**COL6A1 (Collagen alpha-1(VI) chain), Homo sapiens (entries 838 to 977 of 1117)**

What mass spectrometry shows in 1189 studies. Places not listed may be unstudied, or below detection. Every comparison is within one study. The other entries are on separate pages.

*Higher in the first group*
* day 12 of hepatogenic differentiation vs day 0 undifferentiated [human induced pluripotent stem cells undergoing hepatogenic differentiation]: 3.2-fold (n=4)
* simvastatin (25 µM, 48 h) vs vehicle control [human HepG2 cells]: 2.5-fold (n=3, technical repeats)
* testosterone, follistatin and myokine cocktail combined vs untreated [human embryonic stem cell-derived skeletal muscle myotubes (GENEA016 line) differentiated in culture]: 1.8-fold (n=3)
* miR-940 overexpression vs control pre-miR transfection [human HT-1080 fibrosarcoma cells]: 2.3-fold (n=4)
* PSTK knockout vs wild type [human HT-1080 cells]: 1.6-fold (n=5)
* 10 mM FAC with copper vs untreated [human Huh7 hepatoma cells]: 1.5-fold (n=4)
* replicative senescent vs proliferative [NP-40-insoluble fraction of human IMR90 lung fibroblasts]: 2-fold (n=4)
* replicative senescent vs proliferative, both ATP-supplemented [NP-40-insoluble fraction of human IMR90 lung fibroblasts]: 2.1-fold (n=4)
* replicative senescent vs proliferative [total lysate of human IMR90 lung fibroblasts]: 1.7-fold (n=4)
* replicative senescent vs proliferative cells [human IMR90 lung fibroblasts]: 1.6-fold (n=4)
* Ngn2-induced neurons (18 days) vs hiPSCs [human hiPSC-derived Ngn2-induced neurons vs human hiPSCs]: 9.6-fold (n=2)
* day 1 vs day 0 of neuronal differentiation [H9 human embryonic stem cells differentiating into induced neurons by NGN2 induction]: 2.2-fold (n=2)
* day 2 vs day 0 of neuronal differentiation [H9 human embryonic stem cells differentiating into induced neurons by NGN2 induction]: 2.6-fold (n=2)
* day 4 vs day 0 of neuronal differentiation [H9 human embryonic stem cells differentiating into induced neurons by NGN2 induction]: 2.2-fold (n=2)
* day 6 vs day 0 of neuronal differentiation [H9 human embryonic stem cells differentiating into induced neurons by NGN2 induction]: 1.6-fold (n=2); this study has 3 more such comparisons
* 9 days of differentiation vs undifferentiated iPSCs [human iPSC-derived NGN2-induced glial-free excitatory neurons (igNeurons) differentiated from iPSCs]: 6.1-fold (n=3)
* day 40 neurons vs undifferentiated iPSCs [human iPSC-derived NGN2-induced glial-free excitatory neurons (igNeurons) differentiated from iPSCs]: 3.3-fold (n=3)
* ATG12 knockout vs wild type [human H9 embryonic stem cell-derived induced neurons at day 20 of differentiation]: 1.3-fold (n=4)
* day 7 of neuronal induction vs undifferentiated iPSCs [human iPSC-derived cells carrying doxycycline-inducible NGN2, cultured feeder-free]: 2.3-fold (n=3)
* day 14 of neuronal induction vs undifferentiated iPSCs [human iPSC-derived cells carrying doxycycline-inducible NGN2, cultured feeder-free]: 1.7-fold (n=3)
* iPSC-derived endothelial cells (day 21) vs undifferentiated iPSCs [human iPSC-derived endothelial cells vs human induced pluripotent stem cells]: 2-fold (n=3)
* day 3 of neuronal differentiation vs undifferentiated iPSCs [human KOLF2.1J iPSCs differentiated into neurons in culture]: 1.6-fold (n=5)
* day 1 vs day 0 of doxycycline-induced NGN3 differentiation [human NGN3-inducible iPSC-derived neurons (NGN3m line) differentiated in culture]: 8.1-fold (n=3)
* day 3 vs day 0 of doxycycline-induced NGN3 differentiation [human NGN3-inducible iPSC-derived neurons (NGN3m line) differentiated in culture]: 11-fold (n=3)
* day 5 vs day 0 of doxycycline-induced NGN3 differentiation [human NGN3-inducible iPSC-derived neurons (NGN3m line) differentiated in culture]: 11-fold (n=3)
* day 4 of differentiation vs day 0 iPSCs [human Ff-I01 iPSCs differentiated into hepatocyte-like cells in 2D culture]: 1.7-fold (n=2)
* day 7 of differentiation vs day 0 iPSCs [human Ff-I01 iPSCs differentiated into hepatocyte-like cells in 2D culture]: 1.7-fold (n=3)
* day 9 of differentiation vs day 0 iPSCs [human Ff-I01 iPSCs differentiated into hepatocyte-like cells in 2D culture]: 1.6-fold (n=3)
* day 11 of differentiation vs day 0 iPSCs [human Ff-I01 iPSCs differentiated into hepatocyte-like cells in 2D culture]: 2.4-fold (n=3); this study has 3 more such comparisons
* pitavastatin (24 h) vs DMSO, in BRAF-inhibitor resistant cells [human K029A melanoma cells]: 2.8-fold (n=3)
* chronic BRAF-inhibitor resistant vs parental, both DMSO-treated [human K029A melanoma cells]: 3.3-fold (n=3)
* pitavastatin (24 h) vs DMSO, in LacZ-expressing cells [chronically BRAF-inhibitor adapted human K029A melanoma cells]: 2.4-fold (n=3)
* polyomavirus BK nephropathy vs stable graft function control [formalin-fixed paraffin-embedded kidney transplant biopsies from patients]: 5.9-fold (n=5, technical repeats)
* day 34 vs day 22 of differentiation [kidney organoids differentiated from human induced pluripotent stem cells]: 6.6-fold (n=3)
* differentiation day 2 (48 h) vs proliferating myoblasts (day -1) [immortalized human KM155C25 skeletal muscle satellite cells]: 2.2-fold (n=3)
* differentiation day 3 (72 h) vs proliferating myoblasts (day -1) [immortalized human KM155C25 skeletal muscle satellite cells]: 2.5-fold (n=3)
* differentiation day 4 (96 h) vs proliferating myoblasts (day -1) [immortalized human KM155C25 skeletal muscle satellite cells]: 2.7-fold (n=3)
* severe alcohol-related hepatitis vs healthy liver [RIPA-soluble protein fraction of human liver tissue]: 4.9-fold (n=11)
* alcohol-related cirrhosis vs healthy liver [RIPA-soluble protein fraction of human liver tissue]: 2.6-fold (n=11)
* severe alcohol-related hepatitis vs healthy liver [RIPA-insoluble protein fraction of human liver tissue]: 3.5-fold (n=11)
* LNCaP prostate cancer cells vs benign RWPE-1 cells, both in MEM [human LNCaP prostate cancer cells vs human RWPE-1 benign prostate epithelial cells]: 3.8-fold (n=3)
* CL1-5 cell line vs CL1-0 cell line [membrane proteins from human lung adenocarcinoma cell lines]: 2.4-fold (n=3)
* fibrotic uninvolved airways vs non-fibrotic control airways [airway cells laser-microdissected from human lung tissue sections]: 3.9-fold (n=6)
* TGF-β1 (10 days) vs untreated [human MCF10A cells]: 2.4-fold (n=2)
* long-term estrogen-deprived (LTED) cells in their own estrogen-free medium vs parental cells in normal medium [human MCF7 breast cancer cells]: 2-fold (n=3)
* cisplatin-resistant vs cisplatin-sensitive [human MDA-MB-231 triple-negative breast cancer cells]: 6.8-fold (n=3)
* cisplatin-resistant vs cisplatin-sensitive [human MDA-MB-231 triple-negative breast cancer cells]: 5.3-fold (n=3)
* radioresistant vs parental (radiosensitive) [human MDA-MB-231 triple-negative breast cancer cells]: 2.5-fold (n=3)
* day 10 vs day 1 of differentiation, without IGF1 [primary human myotubes differentiated in culture from skeletal muscle myoblasts in serum-free medium]: 1.7-fold (n=4)
* day 10 vs day 1 of differentiation, with IGF1 [primary human myotubes differentiated in culture from skeletal muscle myoblasts in serum-free medium]: 1.8-fold (n=4)
* neural progenitor cells vs pluripotent stem cells [neural progenitor cells differentiated from human induced pluripotent stem cells vs human induced pluripotent stem cells]: 2.9-fold (n=6)
* BCL2 inhibitor (72 h) vs DMSO [human high-grade serous ovarian cancer cells]: 2.9-fold (n=3)
* pancreatic ductal adenocarcinoma vs normal [formalin-fixed paraffin-embedded pancreas tissue from people]: 2.2-fold (n=9)
* PC3 prostate cancer cells vs benign RWPE-1 cells, both in MEM [human PC3 prostate cancer cells vs human RWPE-1 benign prostate epithelial cells]: 75-fold (n=3)
* FT671 vs DMSO, undifferentiated [human SH-SY5Y neuroblastoma cells]: 3.8-fold (n=3)
* 3D culture vs 2D culture [human SK-HEP-1 hepatocellular carcinoma cells]: 2.4-fold (n=4)
* sham-irradiated cultures at 7 days vs 1 day [3D aggregates of human embryonic stem cell-derived cardiomyocytes (H9 line), 60 days old]: 3.1-fold (n=5)
* EZH2 inhibitor vs DMSO [human SU-DHL-6 diffuse large B cell lymphoma cells]: 2.2-fold (n=4)
* DOT1L inhibitor plus EZH2 inhibitor vs DMSO [human SU-DHL-6 diffuse large B cell lymphoma cells]: 2.6-fold (n=4)
* FB23-2 (8 µM, 24 h) vs DMSO [patient-derived SU-DIPGXIII diffuse midline glioma cells]: 4-fold (n=3)
* hypoxia vs normoxia, both at pH 6.4 [human SW1222 colorectal cancer cells]: 2.7-fold (n=3)
* acidic pH 6.4 vs pH 7.4, both in hypoxia [human SW1222 colorectal cancer cells]: 2.3-fold (n=3)
* semantic dementia vs non-demented controls [laser-microdissected grey matter of temporal cortex from human post-mortem brain]: 1.5-fold (n=22)
* Semliki Forest virus infection vs mock [human THP-1 cells]: 1.8-fold (n=4)
* PMA-differentiated M0 macrophages vs undifferentiated THP-1 monocytes [PMA-differentiated human THP-1 macrophages vs human THP-1 cells]: 6.9-fold (n=3)
* M2-like polarization (IL-4 + IL-13) vs M0 macrophages [PMA-differentiated human THP-1 macrophages]: 3.2-fold (n=3)
* 2% DMSO vs N2B27 medium without DMSO [human naive pluripotent stem cells differentiated in 2D culture toward trophectoderm]: 1.7-fold
* Nutlin-3a (24 h) vs DMSO, in parental cells [human U2OS osteosarcoma cells]: 1.7-fold (n=10)
* Nutlin-3a (24 h) vs DMSO, in RFX7 knock-out cells [human U2OS osteosarcoma cells]: 1.7-fold (n=10)
* TBXT-inhibiting DARPin D4 vs control DARPin E3_5, both with non-targeting sgRNA [human UM-Chor1 chordoma cells expressing Cas9]: 2.7-fold (n=3)
* TBXT-inhibiting DARPin D4 vs control DARPin E3_5, both with IGFBP3 knockout [human UM-Chor1 chordoma cells expressing Cas9]: 1.5-fold (n=3)
* MS chronic inactive lesion vs control white matter [laser-microdissected formalin-fixed post-mortem human brain tissue]: 75-fold (n=3)
* MS chronic inactive lesion vs MS periplaque white matter [laser-microdissected formalin-fixed post-mortem human brain tissue]: 5.4-fold (n=3)

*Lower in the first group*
* riboflavin-deficient vs 1 µM riboflavin medium, 144 h [human A375 melanoma cells]: 1.8-fold (n=5)
* BRAF-inhibitor-resistant A375R vs parental A375, both DMSO-treated [BRAF-inhibitor-resistant human A375R melanoma cells selected with PLX4032 vs human A375 melanoma cells]: 2.6-fold (n=4)
* adrenocortical tumour vs normal adrenal tissue [adrenal gland tissue from children]: 5-fold (n=32)
* about 26 weeks vs about 20 weeks of gestation [albumin-depleted amniotic fluid from pregnant women]: 1.6-fold (n=7)
* term vs second trimester gestation [extracellular vesicles isolated from human amniotic fluid]: 4.4-fold (n=6)
* severe calcific aortic stenosis vs non-stenotic controls [aortic valve tissue from human patients]: 1.7-fold (n=9)
* LPS (24 h) vs untreated [differentiated polarized monolayers of human ARPE-19 cells]: 1.4-fold (n=3)
* EBV infection (7 days) vs uninfected [primary B cells isolated from human peripheral blood and cultured]: 2.1-fold (n=3)
* EBV infection (14 days) vs uninfected [primary B cells isolated from human peripheral blood and cultured]: 2.2-fold (n=3)
* activated platelet-rich plasma vs platelet-poor plasma [blood plasma fractions of elderly patients after depletion of abundant proteins]: 2.4-fold (n=32)
* 12 months of age vs 3 months of age [serum from infants in a mother-infant cohort]: 1.9-fold (n=22)
* CHIR99021 plus IFN-gamma vs untreated [concentrated conditioned medium of human bone marrow-derived multipotent stromal cells cultured in serum-free medium]: 1.7-fold (n=4)
* CHIR99021 plus IFN-gamma vs IFN-gamma alone [concentrated conditioned medium of human bone marrow-derived multipotent stromal cells cultured in serum-free medium]: 1.6-fold (n=4)
* prototypic OROV BeAn infection vs mock [brain organoids derived from human induced pluripotent stem cells]: 5.6-fold (n=3)
* novel reassortant OROV infection vs mock [brain organoids derived from human induced pluripotent stem cells]: 6.1-fold (n=3)
* triple-negative breast tumor vs matched adjacent non-tumor tissue [surgically resected breast tissue from patients with triple-negative breast cancer]: 3-fold (n=9)
* ulipristal acetate (12 weeks) vs before treatment [laser-capture microdissected lobular epithelium and peri-lobular stroma from breast tissue of premenopausal women]: 2-fold (n=4)
* SARS-CoV-2 infection (24 h) vs mock [human Calu-3 cells]: 1.8-fold (n=3)
* alpha variant SARS-CoV-2 (3 days) vs not infected [human Calu-3 lung adenocarcinoma cells]: 1.3-fold (n=3)
* alpha variant SARS-CoV-2 (7 days) vs not infected [human Calu-3 lung adenocarcinoma cells]: 1.3-fold (n=3)
* complicated lesion vs atheromatous plaque [human carotid artery tissue]: quantified only in Atheroma (n=5)
* day 70 vs day 0 of differentiation [human cerebral organoids derived from stem cells]: 1.4-fold (n=4)
* day 120 vs day 0 of differentiation [human cerebral organoids derived from stem cells]: 1.6-fold (n=4)
* 1% blood spike-in vs no blood [cerebrospinal fluid from human donors]: 2.2-fold (n=4)
* subarachnoid hemorrhage vs control [cerebrospinal fluid from human patients]: 1.7-fold (n=4)
* colon tumour vs non-tumour mucosa [extracellular vesicles isolated from the interstitium of human colon tissue]: 3.7-fold (n=10)
* primary colorectal cancer tumour vs normal colon tissue [formalin-fixed paraffin-embedded tissue from colorectal cancer patients]: 2.3-fold (n=16)
* primary colorectal carcinoma vs normal adjacent mucosa [colon tissue of patients with metastatic colorectal cancer]: 5.4-fold (n=4)
* colorectal cancer tumor vs adjacent normal tissue [colon tissue from colorectal cancer patients]: 2.8-fold (n=45)
* colorectal adenocarcinoma vs matched benign colonic mucosa [colorectal adenocarcinoma tissue of colorectal cancer patients vs colonic mucosa of colorectal cancer patients]: 2.1-fold (n=15)
* neurons vs neural progenitor cells [cortical neurons differentiated from human induced pluripotent stem cells vs neural progenitor cells differentiated from human induced pluripotent stem cells]: 2.4-fold (n=6)
* cortical organoids (IDMA medium) vs undifferentiated iPSCs [10-week cortical organoids differentiated from human induced pluripotent stem cells vs human induced pluripotent stem cells (UCLiOO017-A-1 line)]: 1.8-fold (n=3)
* cortical organoids (BrainPhys medium) vs undifferentiated iPSCs [10-week cortical organoids differentiated from human induced pluripotent stem cells vs human induced pluripotent stem cells (UCLiOO017-A-1 line)]: 2.6-fold (n=3)
* covalent PIN1 inhibitor CL41 vs DMSO [cultured human cells]: 1.7-fold (n=2)
* covalent PIN1 inhibitor CL71 vs DMSO [cultured human cells]: 1.7-fold (n=2)
* covalent PIN1 inhibitor CL74 vs DMSO [cultured human cells]: 1.5-fold (n=2)
* Torin plus CK2 inhibitor vs Torin alone [cultured human cells (FamB set)]: 1.3-fold (n=4)
* cysteine vs untreated [human cultured cells]: 2-fold (n=3)
* leader vs follower subpopulation [conditioned medium of human H1299 leader subpopulation cells vs conditioned medium of human H1299 follower subpopulation cells]: 4.4-fold (n=4)
* 30 days of differentiation vs undifferentiated stem cells [human neocortex-derived neuroepithelial stem cell cultures]: 1.8-fold (n=3)
* 60 days of differentiation vs undifferentiated stem cells [human neocortex-derived neuroepithelial stem cell cultures]: 1.8-fold (n=3)
* 90 days of differentiation vs undifferentiated stem cells [human neocortex-derived neuroepithelial stem cell cultures]: 3.4-fold (n=3)
* 120 days of differentiation vs undifferentiated stem cells [human neocortex-derived neuroepithelial stem cell cultures]: 1.6-fold (n=2)
* rosiglitazone vs solvent control [adipocytes differentiated in culture from stromal vascular fraction cells of human subcutaneous adipose tissue]: 1.8-fold (n=7)
* neoplastic parenchyma vs histologically healthy acinar parenchyma [microdissected parenchymal regions of pancreas from pancreatic ductal adenocarcinoma patients]: 4.9-fold (n=9)
* LAMP2A knockdown vs control [patient-derived human glioblastoma stem cells]: 2.4-fold (n=4)
* 5 µM DDI199 (48 h) vs untreated [patient-derived GNS166 glioma stem cells]: 3.7-fold (n=3)
* 5 µM FRB44 vs untreated [patient-derived GNS166 glioma stem cells cultured as adherent neural stem cell cultures]: 3.9-fold (n=4)
* 5 µM FRB56 vs untreated [patient-derived GNS166 glioma stem cells cultured as adherent neural stem cell cultures]: 3.7-fold (n=4)
* BRG1 knockout after 8 months vs early time point [human HCT116 colorectal cancer cells]: 1.4-fold (n=2)
* auxin-induced UPF1 depletion (15 h) vs DMSO [human HCT116 cells with auxin-inducible degron-tagged UPF1]: 1.5-fold (n=5)
* auxin-induced UPF1 depletion (18 h) vs DMSO [human HCT116 cells with auxin-inducible degron-tagged UPF1]: 1.6-fold (n=5)
* auxin-induced UPF1 depletion (24 h) vs DMSO [human HCT116 cells with auxin-inducible degron-tagged UPF1]: 1.7-fold (n=4)
* BI03058451 (1 µM, 24 h) vs DMSO [human HEK293 cells]: 1.5-fold (n=3)
* cycloheximide (100 µg/ml, 24 h) vs DMSO [human HEK293 cells]: 1.5-fold (n=3)
* CC-885 (1 µM, 24 h) vs DMSO [human HEK293 cells]: 1.5-fold (n=3)
* hypoxia (1% O2, 1 week) vs normoxia (21% O2) [human HEK293 wild-type cells]: 2.1-fold (n=3)
* doxycycline-induced SPG7 E409Q vs uninduced (DMSO) [human HEK cells with inducible His-tagged SPG7]: 1.5-fold (n=5)
* MLN4924 (2 µM, 24 h) vs DMSO [human HEK293T cells]: 2.3-fold (n=3)
* 10-fold excess cysteine vs complete medium (24 h) [human HEK293T cells]: 1.6-fold (n=4)
* MLN4924 vs DMSO in cysteine-free medium [human HEK293T cells]: 2.1-fold (n=4)
* 10 µM tebufenpyrad (24 h) vs DMSO solvent control [culture medium of differentiated human HepaRG cells]: 3-fold (n=3)
* HNF4A SUMO consensus motif mutant (K365R, D367A) vs wild type, at day 9 [hepatic progenitor cells (day 9 of differentiation) derived from human embryonic stem cells]: 1.7-fold (n=4)
* serum-free substitute vs fetal bovine serum at seeding, 2 weeks culture [3D spheroids of primary human hepatocytes]: 1.7-fold (n=4)
* vaccinia virus 4 h vs 18 h mock [human HFFF-TERT fibroblasts]: 1.3-fold (n=3)
* vaccinia virus 6 h vs 18 h mock [human HFFF-TERT fibroblasts]: 1.4-fold (n=3)
* vaccinia virus 8 h vs 18 h mock [human HFFF-TERT fibroblasts]: 1.5-fold (n=3)